Title: PBANKA_0913700, coatomer subunit delta, putative, Plasmodium berghei

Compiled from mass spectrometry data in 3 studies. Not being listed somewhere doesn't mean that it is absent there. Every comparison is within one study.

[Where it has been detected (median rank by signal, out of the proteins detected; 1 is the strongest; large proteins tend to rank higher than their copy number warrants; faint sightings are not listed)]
* zygotes; #510 of 1200 (1 study)
* schizonts; #700 of 1800 (1 study)

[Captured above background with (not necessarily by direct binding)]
* anti-RFP pull-downs from Plasmodium berghei ANKA gametocytes; mCherry-PP1c pull-down vs wild-type control pull-down: 2.6-fold (n=5)
* anti-RFP pull-downs from Plasmodium berghei ANKA schizonts; mCherry-PP1c pull-down vs wild-type control pull-down: 2.2-fold (n=5)